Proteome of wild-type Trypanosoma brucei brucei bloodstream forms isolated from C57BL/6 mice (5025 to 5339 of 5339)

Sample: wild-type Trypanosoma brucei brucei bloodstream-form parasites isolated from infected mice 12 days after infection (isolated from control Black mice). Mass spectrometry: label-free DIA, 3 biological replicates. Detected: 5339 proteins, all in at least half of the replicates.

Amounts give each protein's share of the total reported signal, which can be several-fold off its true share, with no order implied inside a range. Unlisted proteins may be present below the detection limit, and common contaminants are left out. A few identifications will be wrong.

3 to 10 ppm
hypothetical protein, conserved (Tb927.10.15450); Nucleoporin NUP41 (Tb927.10.2320); hypothetical protein, conserved (Tb927.11.1220); aldo-keto reductase, putative (Tb927.2.5180); Conserved hypothetical ATP binding protein, putative (Tb927.7.1450).

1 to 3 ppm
Dynein, axonemal, heavy chain 10 (Dnah10) from Mus musculus; Elongation factor 2 (Eef2) from Mus musculus; Histidine--tRNA ligase, cytoplasmic (Hars1) from Mus musculus; Immunoglobulin heavy variable V6-5 (Ighv6-5) from Mus musculus; Ig lambda-2 chain C region (Iglc2) from Mus musculus; Bifunctional helicase and thymine dioxygenase JBP2 (JBP2) from Trypanosoma brucei; Myoglobin (Mb) from Mus musculus; Moesin (Msn) from Mus musculus; Phosphoglycerate mutase 1 (Pgam1) from Mus musculus; Plectin (Plec) from Mus musculus; Ras-related protein Rab-11B (Rab11b/Rab11a) from Mus musculus; NAD-dependent protein deacylase SIR2rp3 (SIR2rp3) from Trypanosoma brucei; expression site-associated gene 3 (ESAG3) protein, putative, BAC from homologous region on chr5, expression site-associated gene (ESAG) protein, putative (Tb05.5K5.240) from Trypanosoma brucei; Uncharacterized protein (Tb09.v4.0015) from Trypanosoma brucei; expression site-associated gene 11 (ESAG11) protein, putative (Tb11.01.6250) from Trypanosoma brucei; hypothetical protein, conserved (Tb11.02.5070b); Uncharacterized protein (Tb11.02.5360) from Trypanosoma brucei; REH2 DRSM domain-containing protein (Tb11.0320) from Trypanosoma brucei; Uncharacterized protein (Tb11.0870) from Trypanosoma brucei; hypothetical protein, conserved (Tb11.v5.0179); B-box zinc finger, putative (Tb11.v5.0192); adenosine transporter, putative (Tb11.v5.0210); invariant surface glycoprotein, putative (Tb11.v5.0226); 60S ribosomal protein-like, putative (Tb11.v5.0268); N-terminal glutamine amidase, putative (Tb11.v5.0278); hypothetical protein, conserved (Tb11.v5.0290).
hypothetical protein, conserved (Tb11.v5.0339); glycerol-3-phosphate dehydrogenase (FAD-dependent),putative (Tb11.v5.0384) from Trypanosoma brucei; hypothetical protein, conserved (Tb11.v5.0446); TPR repeat, putative (Tb11.v5.0477); hypothetical protein, conserved (Tb11.v5.0528); expression site-associated gene 3 (ESAG3)-like protein (Tb11.v5.0814); hypothetical protein, conserved (Tb11.v5.0861); hypothetical protein, conserved (Tb11.v5.0959); Basal body protein (Tb927.1.1100) from Trypanosoma brucei; RNA-editing nuclease 1 (Tb927.1.1690); Replication Factor C Subunit 1-related protein (Tb927.1.1890) from Trypanosoma brucei; Uncharacterized protein (Tb927.1.2980) from Trypanosoma brucei; septum formation protein MAF homologue, putative (Tb927.1.3280) from Trypanosoma brucei; leucine-rich repeat protein (LRRP), putative (Tb927.1.3320) from Trypanosoma brucei; Present in the outer mitochondrial membrane proteome 18 (Tb927.1.3800) from Trypanosoma brucei; Zinc finger, C3HC4 type (RING finger), putative (Tb927.1.4520) from Trypanosoma brucei; transmembrane protein, putative (Tb927.1.840) from Trypanosoma brucei; RNA-binding protein, putative (Tb927.10.11270); hypothetical protein, conserved (Tb927.10.11340); hypothetical protein, conserved (Tb927.10.11410); Serine/threonine-protein phosphatase 1 regulatory subunit, putative (Tb927.10.11960); iron-sulfur cluster assembly protein, putative (Tb927.10.12000); hypothetical protein (Tb927.10.12320); hypothetical protein, conserved (Tb927.10.12670); hypothetical protein, conserved (Tb927.10.13140); hypothetical protein, conserved (Tb927.10.13230).
paraflagellar rod component, putative (Tb927.10.13330); zinc finger protein, RanBP2-type, putative (Tb927.10.1340); hypothetical protein, conserved (Tb927.10.13810); Pentatricopeptide repeat protein (PPR), putative (Tb927.10.13990); Utp14 protein, putative (Tb927.10.14330); lipoic acid synthetase, mitochondrial precursor, putative (Tb927.10.15010); nuclear cap binding complex subunit CBP30 (Tb927.10.15210); hypothetical protein, conserved (Tb927.10.15840); cAMP response protein 5 (Tb927.10.1740); leucine-rich repeat protein (LRRP), putative (Tb927.10.1950); hypothetical protein, conserved (Tb927.10.2050); mitochondrial calcium uniporter (Tb927.10.300); mitochondrial structure specific endonuclease I (SSE-1), putative (Tb927.10.340); hypothetical protein, conserved (Tb927.10.4080); NADH-ubiquinone oxidoreductase B13 subunit (Tb927.10.4130); transcription factor IIa, putative (Tb927.10.4840); RNA editing endoribonuclease (Tb927.10.5440); protein phosphatase 2C, putative (Tb927.10.5590); hypothetical protein, conserved (Tb927.10.6710); Gamma-tubulin complex component 3-like protein (Tb927.10.6790); ATP-dependent DEAD/H RNA helicase, putative (Tb927.10.7080); kinetoplastid kinetochore protein 14 (Tb927.10.7240); predicted zinc finger protein (Tb927.10.7400); hypothetical protein, conserved (Tb927.10.7830); hypothetical protein, conserved (Tb927.10.8010); OB-fold domain-containing protein (Tb927.10.8220).
hypothetical protein, conserved (Tb927.10.8620); Furrow 1 protein (Tb927.10.870); hypothetical protein (Tb927.10.9025); hypothetical protein, conserved (Tb927.10.9370); hypothetical protein, conserved (Tb927.10.9790); hypothetical protein, conserved (Tb927.10.9950); hypothetical protein, conserved (Tb927.10.9960); hypothetical protein, conserved (Tb927.11.10390); dna replication complex gins protein psf2 (Tb927.11.10460); tubulin delta chain (Tb927.11.10930); Ubiquitin-like autophagy protein Apg12, putative (Tb927.11.11385); Centrosomal protein of 164 kDa, putative (Tb927.11.11650); kinesin, putative (Tb927.11.12180); cdc2-related kinase 12 (Tb927.11.12310); hypothetical protein, conserved (Tb927.11.12390); hypothetical protein, conserved (Tb927.11.12490); kinetoplastid-specific dual specificity phosphatase, putative (Tb927.11.12570); hypothetical protein, conserved (Tb927.11.13320); hypothetical protein, conserved (Tb927.11.13390); RIC1, putative (Tb927.11.14040); hypothetical protein, conserved (Tb927.11.15890); PIN domain containing protein, putative (Tb927.11.16250); WD repeat-containing protein 82, putative (Tb927.11.16360); SUMO-interacting motif-containing protein (Tb927.11.16470); tRNA pseudouridine synthase D (TruD), putative (Tb927.11.16680); NADH-ubiquinone oxidoreductase B8 subunit (Tb927.11.16870).
VSG exclusion protein 1 (Tb927.11.16920); hypothetical protein, conserved (Tb927.11.2010); hypothetical protein, conserved (Tb927.11.240); hypothetical protein, conserved (Tb927.11.2560); Cell division cycle 45 (Tb927.11.2710); hypothetical protein, conserved (Tb927.11.2760); hypothetical protein, conserved (Tb927.11.2970); Tb927.11.2990; dual specificity tyrosine-phosphorylation-regulated kinase 2, putative (Tb927.11.3140); Acyl CoA binding protein, putative (Tb927.11.3520); Mitochondrial ribosomal protein L27 (Tb927.11.3640); hypothetical protein, conserved (Tb927.11.4150); hypothetical protein, conserved (Tb927.11.430); pyruvate dehydrogenase (lipoamide) kinase, putative (Tb927.11.4780); hypothetical protein, conserved (Tb927.11.5130); Polyphosphoinositide phosphatase, putative (Tb927.11.5490); SWI/SNF-related matrix-associated actin-dependent regulator of chromatin subfamily-related, putative (Tb927.11.5690); hypothetical protein, conserved (Tb927.11.5790); hypothetical protein, conserved (Tb927.11.590); Nodulin-like, putative (Tb927.11.6040); unspecified product (Tb927.11.605); Leishmanolysin-like peptidase, putative (Tb927.11.8720); Centrosomal protein of 120 kDa, putative (Tb927.11.8920); protein lipid droplet kinase (LDK) (Tb927.11.8940); Elongation factor G 2, mitochondrial, putative (Tb927.11.8980); hypothetical protein, conserved (Tb927.11.910).
SNF2 family N-terminal domain/Ring finger domain containing protein, putative (Tb927.11.9120); hypothetical protein, conserved (Tb927.11.9280); NADH dehydrogenase (ubiquinone) 1 beta subcomplex subunit, putative (Tb927.11.9930); glycosyl transferase-like protein (Tb927.11.9990); hypothetical protein, conserved (Tb927.2.1730); hypothetical protein, conserved (Tb927.2.2530); Gar1/Naf1 RNA binding region, putative (Tb927.2.3160); Kinetoplast ribosomal PPR-repeat containing protein 21 (Tb927.2.4460); Rab-GTPase-TBC domain containing protein, putative (Tb927.2.4560); unspecified product (Tb927.2.4955); hypothetical protein, conserved (Tb927.2.5260); hypothetical protein, conserved (Tb927.2.5930); adenosine transporter 2, putative (Tb927.2.6200); hypothetical protein, conserved (Tb927.3.1320); hypothetical protein, conserved (Tb927.3.1720); STE20-like serine/threonine-protein kinase, putative (Tb927.3.2060); protein phosphatase 2C, putative (Tb927.3.2150); BRO1-like domain containing protein, putative (Tb927.3.2240); AGC/RSK family serine/threonine kinase, putative (Tb927.3.2690); hypothetical protein, conserved (Tb927.3.2760); hypothetical protein, conserved (Tb927.3.2810); Nuclear FMR1 interacting protein 1 (Tb927.3.3740); diphthamide synthesis protein, putative (Tb927.3.4340); kinetoplast ribosomal PPR-repeat containing protein 6 (Tb927.3.4550); hypothetical protein, conserved (Tb927.3.4590); Basal body protein (Tb927.3.5160).
hypothetical protein, conserved (Tb927.3.5590); hypothetical protein, conserved (Tb927.3.5760); zinc finger CCCH domain-containing protein 6, putative (Tb927.3.790); Histone RNA hairpin-binding protein RNA-binding domain containing protein, putative (Tb927.3.870); Tetratricopeptide repeat, putative (Tb927.4.1280); Mitoribosomal SSU assembly factor 31 (Tb927.4.1370); hypothetical protein, conserved (Tb927.4.1430); phosphatidylinositol phosphate kinase alpha (Tb927.4.1620); hypothetical protein, conserved (Tb927.4.2150); Histone-like transcription factor (CBF/NF-Y) and archaeal histone, putative (Tb927.4.2270); SET domain protein 13 (Tb927.4.2440); hypothetical protein, conserved (Tb927.4.2580); hypothetical protein, conserved (Tb927.4.3170); cytoskeleton-associated protein CAP5.5, putative (Tb927.4.3950); CCCH zinc finger in TRM13 protein/U11-48K-like CHHC zinc finger/Methyltransferase TRM13, putative (Tb927.4.4030); RNA-binding protein, putative (Tb927.4.4230); hypothetical protein, conserved (Tb927.4.4240); adenylyl cyclase (Tb927.4.4410); Rgp1, putative (Tb927.4.740); OTU-like cysteine protease, putative (Tb927.5.1070); Eukaryotic translation initiation factor 4 gamma 1 (Tb927.5.1490); Flavin-binding monooxygenase-like, putative (Tb927.5.1530); CMGC/DYRK protein kinase, putative (Tb927.5.1650); Putative methyltransferase, putative (Tb927.5.2050); hypothetical protein, conserved (Tb927.5.2630); Protein of unknown function, putative (Tb927.5.3290).
hypothetical protein, conserved (Tb927.5.3330); thioredoxin-like, putative (Tb927.5.3550); zinc finger protein, FYVE/PHD-type, putative (Tb927.5.3650); Nucleolar protein 111 (Tb927.5.840); NADH dehydrogenase (ubiquinone) 1 alpha subcomplex subunit, putative (Tb927.6.1410); Sad1 / UNC-like C-terminal, putative (Tb927.6.1740); hypothetical protein, conserved (Tb927.6.1890); hypothetical protein, conserved (Tb927.6.1920); hypothetical protein, conserved (Tb927.6.2380); succinate dehydrogenase subunit 7 (Tb927.6.2490); hypothetical protein, conserved (Tb927.6.2660); Nudix hydrolase 4 (Tb927.6.2670); hypothetical protein, conserved (Tb927.6.2800); ESAG8-associated protein, putative (Tb927.6.2850); Rad17 cell cycle checkpoint protein, putative (Tb927.6.2920); Eukaryotic translation initiation factor 2-alpha kinase 3, putative (Tb927.6.2980); RNA pseudouridylate synthase, putative (Tb927.6.3230); hypothetical protein, conserved (Tb927.6.3410); hypothetical protein, conserved (Tb927.6.3560); valosin-containing protein homolog, putative, AAA ATPase (Tb927.6.3790); SH3 domain protein, conserved (Tb927.6.3970); hypothetical protein, conserved (Tb927.6.4170); tRNA (Guanine-1)-methyltransferase, putative (Tb927.6.4420); hypothetical protein, conserved (Tb927.6.580); myotubularin, putative (Tb927.6.870); conserved protein (Tb927.6.880).
hypothetical protein, conserved (Tb927.7.1280); hypothetical protein, conserved (Tb927.7.1520); hypothetical protein, conserved (Tb927.7.1660); N-acetyltransferase, putative (Tb927.7.2530); hypothetical protein, conserved (Tb927.7.2560); hypothetical protein, conserved (Tb927.7.2740); hypothetical protein, conserved (Tb927.7.3140); Mitoribosomal LSU assembly factor 21 (Tb927.7.3510); hypothetical protein, conserved (Tb927.7.3930); hypothetical protein, conserved (Tb927.7.4050); hypothetical protein, conserved (Tb927.7.4130); threonine synthase, putative (Tb927.7.4390); inositol hexakisphosphate kinase (Tb927.7.4400); Cornifin (SPRR) family, putative (Tb927.7.4580); hypothetical protein, conserved (Tb927.7.4660); hypothetical protein, conserved (Tb927.7.4880); hypothetical protein, conserved (Tb927.7.5130); hypothetical protein, conserved (Tb927.7.5440); 2,4-dienoyl-coa reductase-like protein (Tb927.7.5540); hypothetical protein, conserved (Tb927.7.560); Centrosomal protein of 120 kDa, putative (Tb927.7.6250); NADH dehydrogenase [ubiquinone] flavoprotein 2, mitochondrial (Tb927.7.6350); hypothetical protein, conserved (Tb927.7.6410); Kinetochore interacting protein 5 (Tb927.7.6630); Trypanosoma specific protein, unknown function (Tb927.7.6690); leucine-rich repeat protein (LRRP), putative (Tb927.7.7110).
trans-sialidase, putative (Tb927.7.7480); RNA pseudouridylate synthase, putative (Tb927.7.780); hypothetical protein, conserved (Tb927.7.810); malonyl-CoA decarboxylase, mitochondrial precursor, putative (Tb927.8.1060); protein phosphatase with EF-Hand domains, putative (Tb927.8.1130); Serine/threonine-protein kinase NEK14, putative (Tb927.8.1690); sterol carrier protein, putative, nonspecific lipid-transfer protein, putative (Tb927.8.1820); cytochrome c1, heme protein, mitochondrial, putative (Tb927.8.1890); dicer-like protein (Tb927.8.2370); hypothetical protein, conserved (Tb927.8.2880); palmitoyl acyltransferase 12, putative (Tb927.8.3400); JAB1/Mov34/MPN/PAD-1 ubiquitin protease, putative (Tb927.8.3640); chromatin assembly factor 1 subunit A (Tb927.8.3980); Anaphase-promoting complex-associated protein AP3 (Tb927.8.4140); rhomboid-like protein (Tb927.8.4150); Ribosome biogenesis protein Nop16, putative (Tb927.8.4290); hypothetical protein, conserved (Tb927.8.4660); WD40 repeat-containing protein (Tb927.8.4800); hypothetical protein, conserved (Tb927.8.4920); N-terminal region of Chorein, a TM vesicle-mediated sorter, putative (Tb927.8.540); Pyridoxal-dependent decarboxylase conserved domain containing protein, putative (Tb927.8.5680); mitochondrial carrier protein (Tb927.8.5810); fatty acid desaturase, putative (Tb927.8.6000); ribosomal protein L41, putative (Tb927.8.6033); 3-methylcrotonyl-CoA carboxylase alpha subunit, putative (Tb927.8.6970); Cytosolic iron-sulfur protein assembly 2B, putative (Tb927.8.720).
aminopeptidase, putative (Tb927.8.7520); CorA-like Mg2+ transporter protein, putative (Tb927.8.7560); hypothetical protein, conserved (Tb927.9.10820); NADH dehydrogenase (ubiquinone) 1 beta subcomplex subunit, putative (Tb927.9.11660); Mitoribosomal SSU assembly factor 36 (Tb927.9.11900); hypothetical protein, conserved (Tb927.9.11960); Peroxin 19 (Tb927.9.12290); hypothetical protein, conserved (Tb927.9.12310); TFIIF-stimulated CTD phosphatase, putative (Tb927.9.13150); Presequence translocase-associated motor 16, putative (Tb927.9.13530); hypothetical protein, conserved (Tb927.9.1360); autophagy-related protein 2, putative (Tb927.9.13620); hypothetical protein, conserved (Tb927.9.1420); hypothetical protein, conserved (Tb927.9.14280); hypothetical protein, conserved (Tb927.9.15230); hypothetical protein, conserved (Tb927.9.1530); SUMO1/Ulp2, putative (Tb927.9.2220); hypothetical protein, conserved (Tb927.9.2420); Mitoribosomal SSU assembly factor 6 (Tb927.9.2620); hypothetical protein, conserved (Tb927.9.3130); Mitochondrial pyruvate carrier 1 (Tb927.9.3780); hypothetical protein, conserved (Tb927.9.4530); zinc finger protein, C2H2 type, putative (Tb927.9.4810); protein phosphatase 2A regulatory subunit, putative (Tb927.9.6150); hypothetical protein, conserved (Tb927.9.6270); hypothetical protein, conserved (Tb927.9.7580).
hypothetical protein, conserved (Tb927.9.8380); hypothetical protein, conserved (Tb927.9.8760); hypothetical protein (Tb927.9.8815).

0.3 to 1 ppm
Heat shock protein HSP 90-beta (Hsp90ab1); invariant surface glycoprotein, putative (Tb11.v5.0225); cytosolic Fe-S cluster assembly factor NAR1, putative (Tb927.10.10650); Zinc-finger of C2H2 type, putative (Tb927.10.13335); Bromodomain factor 1 (Tb927.10.8150); hypothetical protein, conserved (Tb927.11.10140); hypothetical protein, conserved (Tb927.11.12070); receptor-type adenylate cyclase GRESAG 4, putative (Tb927.11.150); hypothetical protein, conserved (Tb927.11.4040); Sister chromatid cohesion C-terminus, putative (Tb927.11.4510); hypothetical protein, conserved (Tb927.4.1450); Mitoribosomal LSU assembly factor 15 (Tb927.4.4610); RNA pseudouridylate synthase, putative (Tb927.5.1770); hypothetical protein, conserved (Tb927.5.3300); kinetoplast ribosomal PPR-repeat containing protein 18 (Tb927.6.610); ATP-dependent DEAD/H RNA helicase, putative, mitochondrial (Tb927.8.3830); inositol polyphosphate multikinase (Tb927.9.12470); hypothetical protein, conserved (Tb927.9.5000); hypothetical protein, conserved (Tb927.9.8670).

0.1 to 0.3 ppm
hypothetical protein, conserved (Tb11.02.5100b); hypothetical protein, conserved (Tb927.11.8960).